PF3D7_0928150 – Uncharacterized protein, Plasmodium falciparum [A0A5K1K9E6]

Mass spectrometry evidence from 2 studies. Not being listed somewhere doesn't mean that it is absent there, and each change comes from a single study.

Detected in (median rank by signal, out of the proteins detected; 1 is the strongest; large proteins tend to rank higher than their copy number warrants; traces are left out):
  stage V gametocytes [rank 410 of 2300 (1 study)]
  cultured cells [rank 2500 of 4100 (1 study)]

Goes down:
  Plasmodium falciparum IGP2 gametocytes in cultured human red blood cells | DPL deletion vs wild type, day 9 | 3.2-fold (n=4)
  Plasmodium falciparum IGP2 gametocytes in cultured human red blood cells | DPL deletion vs wild type, day 12 | 2.1-fold (n=4)